# Streptomyces coelicolor thrB Homoserine kinase

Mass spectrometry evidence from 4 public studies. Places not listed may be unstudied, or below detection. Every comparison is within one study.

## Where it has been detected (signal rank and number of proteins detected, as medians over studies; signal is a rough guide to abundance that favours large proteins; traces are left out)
cultured cells — #880 of 1900 (4 studies, 390 to 1200)

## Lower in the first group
Streptomyces coelicolor colonies grown on SFM agar; strain 2H1A vs wild type: 2.1x (n=3)
Streptomyces coelicolor colonies grown on SFM agar; strain 2H1I vs wild type: 2.7x (n=3)
Streptomyces coelicolor colonies grown on SFM agar; strain 8H1B vs wild type: 1.9x (n=3)
Streptomyces coelicolor colonies grown on SFM agar; strain 9H1A vs wild type: 1.9x (n=3)
Streptomyces coelicolor colonies grown on SFM agar; strain 9H1B vs wild type: 1.6x (n=3)